# Caenorhabditis elegans ShKT domain-containing protein (CELE_F23B12.4) [A8WHS3]

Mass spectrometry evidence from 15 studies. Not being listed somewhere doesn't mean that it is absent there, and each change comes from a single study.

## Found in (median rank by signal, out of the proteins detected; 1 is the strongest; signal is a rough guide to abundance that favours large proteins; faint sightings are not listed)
* whole animal [rank 1900 of 5000 (3 studies, 1800 to 3100)]
* whole body [rank 2100 of 5100 (4 studies, 1400 to 3300)]
* whole organism [rank 2300 of 4100 (6 studies, 1200 to 2800)]
* young adult [rank 2700 of 5200 (2 studies, 2600 to 2800)]

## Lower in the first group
* ufd-3 mutant vs wild type — whole Caenorhabditis elegans worms — 2-fold (n=3)
* day 15 vs day 1 of adulthood, wild type — whole adult C. elegans worms — 4.7-fold (n=4)
* adult day 12 vs adult day 2, both control RNAi — whole adult Caenorhabditis elegans worms fed E. coli HT115 — 2.2-fold (n=5)